**At3g15160, AP-5 complex subunit zeta-1 in Arabidopsis thaliana [Q8H1F1]**

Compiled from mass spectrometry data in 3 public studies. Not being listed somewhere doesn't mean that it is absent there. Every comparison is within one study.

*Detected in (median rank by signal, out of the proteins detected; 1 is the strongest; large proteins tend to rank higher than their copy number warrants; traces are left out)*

- whole plant: rank 4500 of 10000 (1 study)
- seedling: rank 3900 of 6800 (1 study)

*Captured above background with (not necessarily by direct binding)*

- streptavidin-enriched biotinylated proteins from aerial parts of estradiol-induced transgenic Arabidopsis thaliana plants | MKK1-TurboID pull-down vs TurboID alone | quantified only in MKK1-TurboID (n=3)